Title: Protein content of human DLD-1 colorectal cancer cells with auxin-degradable NUP153 (rows 1–315 of 3781)

NUP153 is a nucleoporin of the nuclear basket, the filamentous structure on the nucleoplasmic face of the nuclear pore complex that mRNAs meet first on their way out of the nucleus. Here it carries an auxin-inducible degron in DLD-1 human colorectal adenocarcinoma cells that also express the TIR1 ligase, so the protein can be degraded within hours of adding auxin. Total cell lysates were analysed by label-free mass spectrometry.

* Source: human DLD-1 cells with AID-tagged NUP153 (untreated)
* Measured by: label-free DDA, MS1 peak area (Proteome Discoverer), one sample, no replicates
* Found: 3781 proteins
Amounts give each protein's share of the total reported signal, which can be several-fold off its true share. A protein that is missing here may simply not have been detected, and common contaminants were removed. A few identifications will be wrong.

KRT8 (Keratin, type II cytoskeletal 8): 40000 ppm; GAPDH (Glyceraldehyde-3-phosphate dehydrogenase): 30000 ppm; PKM (Pyruvate kinase PKM): 26000 ppm; KRT18 (Keratin, type I cytoskeletal 18): 25000 ppm; HSPD1 (60 kDa heat shock protein, mitochondrial): 16000 ppm; ENO1 (Alpha-enolase): 16000 ppm; NPM1 (Nucleophosmin): 9900 ppm; HSPA5 (Endoplasmic reticulum chaperone BiP): 9300 ppm; PPIA (Peptidyl-prolyl cis-trans isomerase A): 9300 ppm; HSP90AA1 (Heat shock protein HSP 90-alpha): 8400 ppm; EEF2 (Elongation factor 2): 8400 ppm; HSPA8 (Heat shock cognate 71 kDa protein): 8200 ppm; PLEC (Plectin): 7900 ppm; HNRNPA2B1 (Heterogeneous nuclear ribonucleoproteins A2/B1): 7700 ppm; AHNAK (Neuroblast differentiation-associated protein AHNAK): 7500 ppm; NCL (Nucleolin): 6300 ppm; HNRNPK (Heterogeneous nuclear ribonucleoprotein K): 6100 ppm; KRT19 (Keratin, type I cytoskeletal 19): 6000 ppm; HSP90AB1 (Heat shock protein HSP 90-beta): 6000 ppm; LDHA (L-lactate dehydrogenase A chain): 5700 ppm; HSP90B1 (Endoplasmin): 5500 ppm; FLNA (Filamin-A): 5400 ppm; ALDOA (Fructose-bisphosphate aldolase A): 5400 ppm; LDHB (L-lactate dehydrogenase B chain): 4500 ppm; PDIA3 (Protein disulfide-isomerase A3): 4500 ppm; LMNA (Prelamin-A/C): 4400 ppm.
HSPE1 (10 kDa heat shock protein, mitochondrial): 4300 ppm; H4C1 (Histone H4): 4300 ppm; GSTP1 (Glutathione S-transferase P): 4200 ppm; MYH9 (Myosin-9): 4100 ppm; HSPB1 (Heat shock protein beta-1): 4100 ppm; PFN1 (Profilin-1): 4000 ppm; HSPA9 (Stress-70 protein, mitochondrial): 4000 ppm; AGR2 (Anterior gradient protein 2 homolog): 3900 ppm; P4HB (Protein disulfide-isomerase): 3800 ppm; YWHAZ (14-3-3 protein zeta/delta): 3800 ppm; MDH2 (Malate dehydrogenase, mitochondrial): 3700 ppm; ANXA2 (Annexin A2): 3700 ppm; VCP (Transitional endoplasmic reticulum ATPase): 3700 ppm; HNRNPU (Heterogeneous nuclear ribonucleoprotein U): 3700 ppm; CLTC (Clathrin heavy chain 1): 3600 ppm; GANAB (Neutral alpha-glucosidase AB): 3500 ppm; HNRNPM (Heterogeneous nuclear ribonucleoprotein M): 3300 ppm; HNRNPA1 (Heterogeneous nuclear ribonucleoprotein A1): 3300 ppm; ATP5F1B (ATP synthase F(1) complex subunit beta, mitochondrial): 3300 ppm; TUBB (Tubulin beta chain): 3300 ppm; PGK1 (Phosphoglycerate kinase 1): 3300 ppm; ATP5F1A (ATP synthase F(1) complex subunit alpha, mitochondrial): 3300 ppm; RAN (GTP-binding nuclear protein Ran): 3200 ppm; PRDX1 (Peroxiredoxin-1): 3100 ppm; PHGDH (D-3-phosphoglycerate dehydrogenase): 3000 ppm; ANXA1 (Annexin A1): 3000 ppm.
TPI1 (Triosephosphate isomerase): 3000 ppm; PRDX2 (Peroxiredoxin-2): 3000 ppm; CALR (Calreticulin): 2900 ppm; FASN (Fatty acid synthase): 2900 ppm; PPIB (Peptidyl-prolyl cis-trans isomerase B): 2900 ppm; HNRNPA3 (Heterogeneous nuclear ribonucleoprotein A3): 2800 ppm; CCT2 (T-complex protein 1 subunit beta): 2700 ppm; RPSA (Small ribosomal subunit protein uS2): 2700 ppm; LRPPRC (Leucine-rich PPR motif-containing protein, mitochondrial): 2700 ppm; FLNB (Filamin-B): 2700 ppm; PRKDC (DNA-dependent protein kinase catalytic subunit): 2700 ppm; CFL1 (Cofilin-1): 2600 ppm; DYNC1H1 (Cytoplasmic dynein 1 heavy chain 1): 2600 ppm; XRCC5 (X-ray repair cross-complementing protein 5): 2600 ppm; YWHAE (14-3-3 protein epsilon): 2500 ppm; CCT4 (T-complex protein 1 subunit delta): 2500 ppm; XRCC6 (X-ray repair cross-complementing protein 6): 2500 ppm; PDIA6 (Protein disulfide-isomerase A6): 2400 ppm; VDAC1 (Non-selective voltage-gated ion channel VDAC1): 2400 ppm; LGALS3 (Galectin-3): 2400 ppm; RACK1 (Small ribosomal subunit protein RACK1): 2400 ppm; GPI (Glucose-6-phosphate isomerase): 2400 ppm; HNRNPL (Heterogeneous nuclear ribonucleoprotein L): 2300 ppm; RPL4 (Large ribosomal subunit protein uL4): 2300 ppm; EPRS1 (Bifunctional glutamate/proline--tRNA ligase): 2300 ppm; PCBP1 (Poly(rC)-binding protein 1): 2300 ppm.
HNRNPC (Heterogeneous nuclear ribonucleoproteins C1/C2): 2300 ppm; CCT8 (T-complex protein 1 subunit theta): 2200 ppm; EZR (Ezrin): 2200 ppm; KPNB1 (Importin subunit beta-1): 2200 ppm; UBA1 (Ubiquitin-like modifier-activating enzyme 1): 2200 ppm; CANX (Calnexin): 2100 ppm; MIF (Macrophage migration inhibitory factor): 2100 ppm; TUFM (Elongation factor Tu, mitochondrial): 2100 ppm; RPL6 (Large ribosomal subunit protein eL6): 2100 ppm; CCT5 (T-complex protein 1 subunit epsilon): 2000 ppm; SPTBN1 (Spectrin beta chain, non-erythrocytic 1): 2000 ppm; TCP1 (T-complex protein 1 subunit alpha): 1900 ppm; CCT3 (T-complex protein 1 subunit gamma): 1900 ppm; DHX9 (ATP-dependent RNA helicase A): 1900 ppm; PRDX6 (Peroxiredoxin-6): 1900 ppm; PGD (6-phosphogluconate dehydrogenase, decarboxylating): 1900 ppm; ACTN4 (Alpha-actinin-4): 1800 ppm; RPL7 (Large ribosomal subunit protein uL30): 1800 ppm; MATR3 (Matrin-3): 1800 ppm; TRIM28 (Transcription intermediary factor 1-beta): 1800 ppm; CLIC1 (Chloride intracellular channel protein 1): 1800 ppm; PTBP1 (Polypyrimidine tract-binding protein 1): 1800 ppm; CCT7 (T-complex protein 1 subunit eta): 1800 ppm; PCNA (Proliferating cell nuclear antigen): 1800 ppm; PA2G4 (Proliferation-associated protein 2G4): 1800 ppm; PHB2 (Prohibitin-2): 1800 ppm.
TALDO1 (Transaldolase): 1700 ppm; RPS8 (Small ribosomal subunit protein eS8): 1700 ppm; TMSB10 (Thymosin beta-10): 1700 ppm; KHSRP (Far upstream element-binding protein 2): 1700 ppm; PHB1 (Prohibitin 1): 1700 ppm; TKT (Transketolase): 1700 ppm; RPS3 (Small ribosomal subunit protein uS3): 1700 ppm; CCT6A (T-complex protein 1 subunit zeta): 1700 ppm; SHMT2 (Serine hydroxymethyltransferase, mitochondrial): 1700 ppm; RPL3 (Large ribosomal subunit protein uL3): 1700 ppm; PSAT1 (Phosphoserine aminotransferase): 1600 ppm; STIP1 (Stress-induced-phosphoprotein 1): 1600 ppm; DSP (Desmoplakin): 1600 ppm; PDIA4 (Protein disulfide-isomerase A4): 1600 ppm; ATIC (Bifunctional purine biosynthesis protein ATIC): 1600 ppm; TXN (Thioredoxin): 1600 ppm; SPTAN1 (Spectrin alpha chain, non-erythrocytic 1): 1600 ppm; HMGB1 (High mobility group protein B1): 1600 ppm; RPN1 (Dolichyl-diphosphooligosaccharide--protein glycosyltransferase subunit 1): 1600 ppm; PARP1 (Poly [ADP-ribose] polymerase 1): 1600 ppm; NONO (Non-POU domain-containing octamer-binding protein): 1600 ppm; VCL (Vinculin): 1600 ppm; LMNB1 (Lamin-B1): 1500 ppm; CTSD (Cathepsin D): 1500 ppm; IPO5 (Importin-5): 1500 ppm; PAICS (Bifunctional phosphoribosylaminoimidazole carboxylase/phosphoribosylaminoimidazole succinocarboxamide synthetase): 1500 ppm.
GART (Trifunctional purine biosynthetic protein adenosine-3): 1500 ppm; BLTP3A (Bridge-like lipid transfer protein family member 3A): 1500 ppm; RPS7 (Small ribosomal subunit protein eS7): 1500 ppm; VDAC2 (Non-selective voltage-gated ion channel VDAC2): 1500 ppm; MTHFD1 (C-1-tetrahydrofolate synthase, cytoplasmic): 1400 ppm; MDH1 (Malate dehydrogenase, cytoplasmic): 1400 ppm; SLC3A2 (Amino acid transporter heavy chain SLC3A2): 1400 ppm; H1-5 (Histone H1.5): 1400 ppm; IARS1 (Isoleucine--tRNA ligase, cytoplasmic): 1300 ppm; ILF2 (Interleukin enhancer-binding factor 2): 1300 ppm; ACLY (ATP-citrate synthase): 1300 ppm; IMPDH2 (Inosine-5'-monophosphate dehydrogenase 2): 1300 ppm; RPLP2 (Large ribosomal subunit protein P2): 1300 ppm; RPS3A (Small ribosomal subunit protein eS1): 1300 ppm; RPL7A (Large ribosomal subunit protein eL8): 1300 ppm; RPL13 (Large ribosomal subunit protein eL13): 1300 ppm; SFPQ (Splicing factor, proline- and glutamine-rich): 1200 ppm; EIF3A (Eukaryotic translation initiation factor 3 subunit A): 1200 ppm; EEF1D (Elongation factor 1-delta): 1200 ppm; RPL12 (Large ribosomal subunit protein uL11): 1200 ppm; G6PD (Glucose-6-phosphate 1-dehydrogenase): 1200 ppm; PEBP1 (Phosphatidylethanolamine-binding protein 1): 1200 ppm; EEF1G (Elongation factor 1-gamma): 1200 ppm; RPS15A (Small ribosomal subunit protein uS8): 1200 ppm; RPS5 (Small ribosomal subunit protein uS7): 1200 ppm; SRSF3 (Serine/arginine-rich splicing factor 3): 1200 ppm.
WDR1 (WD repeat-containing protein 1): 1200 ppm; YARS1 (Tyrosine--tRNA ligase, cytoplasmic): 1200 ppm; CPOX (Oxygen-dependent coproporphyrinogen-III oxidase, mitochondrial): 1200 ppm; ANXA3 (Annexin A3): 1200 ppm; IDH1 (Isocitrate dehydrogenase [NADP] cytoplasmic): 1200 ppm; PRDX5 (Peroxiredoxin-5, mitochondrial): 1200 ppm; RPL5 (Large ribosomal subunit protein uL18): 1100 ppm; HSPA4 (Heat shock 70 kDa protein 4): 1100 ppm; PARK7 (Parkinson disease protein 7): 1100 ppm; CKAP4 (Cytoskeleton-associated protein 4): 1100 ppm; UGDH (UDP-glucose 6-dehydrogenase): 1100 ppm; SLC25A3 (Solute carrier family 25 member 3): 1100 ppm; RPS16 (Small ribosomal subunit protein uS9): 1100 ppm; SRSF1 (Serine/arginine-rich splicing factor 1): 1100 ppm; RPS4X (Small ribosomal subunit protein eS4, X isoform): 1100 ppm; RPL15 (Large ribosomal subunit protein eL15): 1100 ppm; RPS12 (Small ribosomal subunit protein eS12): 1100 ppm; GARS1 (Glycine--tRNA ligase): 1100 ppm; OAT (Ornithine aminotransferase, mitochondrial): 1100 ppm; CAP1 (Adenylyl cyclase-associated protein 1): 1100 ppm; HNRNPF (Heterogeneous nuclear ribonucleoprotein F): 1100 ppm; PRDX3 (Thioredoxin-dependent peroxide reductase, mitochondrial): 1100 ppm; DDX5 (Probable ATP-dependent RNA helicase DDX5): 1100 ppm; PPA1 (Inorganic pyrophosphatase): 1100 ppm; RPS18 (Small ribosomal subunit protein uS13): 1100 ppm; UGP2 (UTP--glucose-1-phosphate uridylyltransferase): 1000 ppm.
ANXA5 (Annexin A5): 1000 ppm; DDX39B (Spliceosome RNA helicase DDX39B): 1000 ppm; JUP (Junction plakoglobin): 1000 ppm; ASS1 (Argininosuccinate synthase): 1000 ppm; RPS9 (Small ribosomal subunit protein uS4): 1000 ppm; HYOU1 (Hypoxia up-regulated protein 1): 990 ppm; RPL9 (Large ribosomal subunit protein uL6): 990 ppm; CAND1 (Cullin-associated NEDD8-dissociated protein 1): 990 ppm; NASP (Nuclear autoantigenic sperm protein): 990 ppm; CS (Citrate synthase, mitochondrial): 980 ppm; TXNDC5 (Thioredoxin domain-containing protein 5): 980 ppm; RPL18 (Large ribosomal subunit protein eL18): 980 ppm; RNH1 (Ribonuclease inhibitor): 980 ppm; AK2 (Adenylate kinase 2, mitochondrial): 970 ppm; SOD1 (Superoxide dismutase [Cu-Zn]): 970 ppm; ERP29 (Endoplasmic reticulum resident protein 29): 970 ppm; KRT20 (Keratin, type I cytoskeletal 20): 970 ppm; TLN1 (Talin-1): 960 ppm; HNRNPAB (Heterogeneous nuclear ribonucleoprotein A/B): 950 ppm; CTNND1 (Catenin delta-1): 930 ppm; RPL8 (Large ribosomal subunit protein uL2): 930 ppm; ILF3 (Interleukin enhancer-binding factor 3): 920 ppm; MCM7 (DNA replication licensing factor MCM7): 920 ppm; PCK2 (Phosphoenolpyruvate carboxykinase [GTP], mitochondrial): 920 ppm; PGAM1 (Phosphoglycerate mutase 1): 910 ppm; TMSB4X (Thymosin beta-4): 910 ppm.
PCBP2 (Poly(rC)-binding protein 2): 910 ppm; EPCAM (Epithelial cell adhesion molecule): 900 ppm; PTMA (Prothymosin alpha): 900 ppm; LMNB2 (Lamin-B2): 900 ppm; SLC25A5 (ADP/ATP translocase 2): 890 ppm; PSMA1 (Proteasome subunit alpha type-1): 890 ppm; RPL11 (Large ribosomal subunit protein uL5): 880 ppm; RPS2 (Small ribosomal subunit protein uS5): 880 ppm; PRKCSH (Glucosidase 2 subunit beta): 870 ppm; HSPH1 (Heat shock protein 105 kDa): 870 ppm; EIF4A3 (Eukaryotic initiation factor 4A-III): 860 ppm; SNRNP200 (U5 small nuclear ribonucleoprotein 200 kDa helicase): 860 ppm; ALDH18A1 (Delta-1-pyrroline-5-carboxylate synthase): 850 ppm; ERH (Enhancer of rudimentary homolog): 850 ppm; RPLP1 (Large ribosomal subunit protein P1): 850 ppm; XPO1 (Exportin-1): 840 ppm; CSE1L (Exportin-2): 840 ppm; NAP1L1 (Nucleosome assembly protein 1-like 1): 840 ppm; CACYBP (Calcyclin-binding protein): 840 ppm; PRPF19 (Pre-mRNA-processing factor 19): 840 ppm; EIF4A1 (Eukaryotic initiation factor 4A-I): 840 ppm; RPS20 (Small ribosomal subunit protein uS10): 840 ppm; SET (Protein SET): 830 ppm; OLA1 (Obg-like ATPase 1): 820 ppm; ANXA4 (Annexin A4): 820 ppm; PPL (Periplakin): 820 ppm.
VARS1 (Valine--tRNA ligase): 820 ppm; HNRNPH1 (Heterogeneous nuclear ribonucleoprotein H): 810 ppm; HINT1 (Adenosine 5'-monophosphoramidase HINT1): 810 ppm; ACTB (Actin, cytoplasmic 1): 810 ppm; PSMA6 (Proteasome subunit alpha type-6): 810 ppm; RPS11 (Small ribosomal subunit protein uS17): 800 ppm; DPYSL2 (Dihydropyrimidinase-related protein 2): 800 ppm; HMGB2 (High mobility group protein B2): 800 ppm; RPS19 (Small ribosomal subunit protein eS19): 800 ppm; GLO1 (Lactoylglutathione lyase): 800 ppm; DDX17 (Probable ATP-dependent RNA helicase DDX17): 790 ppm; RPL10A (Large ribosomal subunit protein uL1): 780 ppm; PPP2R1A (Serine/threonine-protein phosphatase 2A 65 kDa regulatory subunit A alpha isoform): 780 ppm; CALM1 (Calmodulin-1): 780 ppm; SSRP1 (FACT complex subunit SSRP1): 780 ppm; DHX15 (ATP-dependent RNA helicase DHX15): 780 ppm; PSMD1 (26S proteasome non-ATPase regulatory subunit 1): 770 ppm; ATP1A1 (Sodium/potassium-transporting ATPase subunit alpha-1): 770 ppm; RPS10 (Small ribosomal subunit protein eS10): 770 ppm; RUVBL2 (RuvB-like 2): 770 ppm; SF3B1 (Splicing factor 3B subunit 1): 770 ppm; EPS8L2 (Epidermal growth factor receptor kinase substrate 8-like protein 2): 760 ppm; RARS1 (Arginine--tRNA ligase, cytoplasmic): 760 ppm; PDCD6IP (Programmed cell death 6-interacting protein): 760 ppm; RPS13 (Small ribosomal subunit protein uS15): 760 ppm; NME1 (Nucleoside diphosphate kinase A): 760 ppm.
HADHA (Trifunctional enzyme subunit alpha, mitochondrial): 750 ppm; IPO7 (Importin-7): 740 ppm; RPS6 (Small ribosomal subunit protein eS6): 740 ppm; PTGES3 (Prostaglandin E synthase 3): 740 ppm; CTNNB1 (Catenin beta-1): 740 ppm; NARS1 (Asparagine--tRNA ligase, cytoplasmic): 740 ppm; GMPS (GMP synthase [glutamine-hydrolyzing]): 730 ppm; TPM4 (Tropomyosin alpha-4 chain): 730 ppm; UQCRC1 (Cytochrome b-c1 complex subunit 1, mitochondrial): 720 ppm; ABCE1 (ATP-binding cassette sub-family E member 1): 720 ppm; RPL13A (Large ribosomal subunit protein uL13): 720 ppm; PSMC4 (26S proteasome regulatory subunit 6B): 710 ppm; ACTG1 (Actin, cytoplasmic 2): 710 ppm; ACAT1 (Acetyl-CoA acetyltransferase, mitochondrial): 700 ppm; PSMC6 (26S proteasome regulatory subunit 10B): 700 ppm; GCN1 (Stalled ribosome sensor GCN1): 700 ppm; MCM3 (DNA replication licensing factor MCM3): 700 ppm; RPS21 (Small ribosomal subunit protein eS21): 690 ppm; PSMD11 (26S proteasome non-ATPase regulatory subunit 11): 690 ppm; MCM6 (DNA replication licensing factor MCM6): 690 ppm; MACROH2A1 (Core histone macro-H2A.1): 680 ppm; SSB (Lupus La protein): 680 ppm; RPL38 (Large ribosomal subunit protein eL38): 680 ppm; MYL6 (Myosin light polypeptide 6): 670 ppm; DARS1 (Aspartate--tRNA ligase, cytoplasmic): 670 ppm; SND1 (Staphylococcal nuclease domain-containing protein 1): 670 ppm.
ANXA11 (Annexin A11): 670 ppm; HSPA1A (Heat shock 70 kDa protein 1A): 660 ppm; HSD17B4 (Peroxisomal multifunctional enzyme type 2): 660 ppm; RPN2 (Dolichyl-diphosphooligosaccharide--protein glycosyltransferase subunit 2): 650 ppm; IMMT (MICOS complex subunit MIC60): 650 ppm; MCM2 (DNA replication licensing factor MCM2): 650 ppm; CTNNA1 (Catenin alpha-1): 650 ppm; HSD17B10 (3-hydroxyacyl-CoA dehydrogenase type-2): 650 ppm; TARS1 (Threonine--tRNA ligase 1, cytoplasmic): 650 ppm; DDB1 (DNA damage-binding protein 1): 650 ppm; FKBP4 (Peptidyl-prolyl cis-trans isomerase FKBP4): 640 ppm; RPL27A (Large ribosomal subunit protein uL15): 640 ppm; CAPN1 (Calpain-1 catalytic subunit): 640 ppm; RCC2 (Protein RCC2): 640 ppm; RPL30 (Large ribosomal subunit protein eL30): 640 ppm; EIF2S1 (Eukaryotic translation initiation factor 2 subunit 1): 630 ppm; AHCY (Adenosylhomocysteinase): 630 ppm; LAP3 (Cytosol aminopeptidase): 630 ppm; S100A11 (Protein S100-A11): 630 ppm; BSG (Basigin): 630 ppm; SUPT16H (FACT complex subunit SPT16): 630 ppm; RPL19 (Large ribosomal subunit protein eL19): 630 ppm; MYOF (Myoferlin): 630 ppm; DDX1 (ATP-dependent RNA helicase DDX1): 620 ppm; RUVBL1 (RuvB-like 1): 620 ppm; CAD (Multifunctional protein CAD): 620 ppm.
MARS1 (Methionine--tRNA ligase, cytoplasmic): 620 ppm; CNDP2 (Cytosolic non-specific dipeptidase): 610 ppm; ETFA (Electron transfer flavoprotein subunit alpha, mitochondrial): 610 ppm.

Simple-epithelium keratins, glycolytic enzymes, chaperones and abundant RNA-binding proteins fill the top of the list, consistent with an intestinal carcinoma cell line. The nuclear transport GTPase RAN is also among the most abundant proteins.